**Grin3a Glutamate receptor ionotropic, NMDA 3A, Mus musculus**

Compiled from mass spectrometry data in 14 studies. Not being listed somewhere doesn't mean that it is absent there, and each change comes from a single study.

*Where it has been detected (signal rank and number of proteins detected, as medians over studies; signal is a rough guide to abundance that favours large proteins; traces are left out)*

cortical neurons — no. 3700 of 8600 (1 study)
hippocampal neurons — no. 4100 of 8000 (1 study)
hippocampus — no. 4600 of 7700 (3 studies, 4000 to 5400)
primary neurons — no. 5000 of 9200 (1 study)
cerebral cortex — no. 5400 of 8600 (1 study)
brain — no. 5600 of 8600 (4 studies, 5200 to 6200)
thalamus — no. 5800 of 8800 (1 study)

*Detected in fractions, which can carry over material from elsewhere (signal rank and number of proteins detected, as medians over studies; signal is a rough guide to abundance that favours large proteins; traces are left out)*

hippocampus, synaptosomes — no. 1000 of 8100 (1 study)
cerebral cortex, synaptosomes — no. 1100 of 8100 (1 study)
cerebral cortex, cytosol — no. 1800 of 8200 (1 study)

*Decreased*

brain of C57BL/6J mice; 4 weeks vs 1 week of age: 2.5-fold (n=9)
kidney of C57BL/6J mice; 4 weeks vs 1 week of age: 2.1-fold (n=10)

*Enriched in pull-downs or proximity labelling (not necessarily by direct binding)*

biotin-phenol proximity-labeled streptavidin pull-downs from AAV-infected primary mouse cortical neurons; APEX2-CDK3 proximity labeling vs control AAV: quantified only in APEX2-CDK3 (n=3)
biotinylated proteins captured from hippocampal CA1 of mice; PSD95-TurboID in stratum oriens vs control TurboID: 2.4-fold (n=4)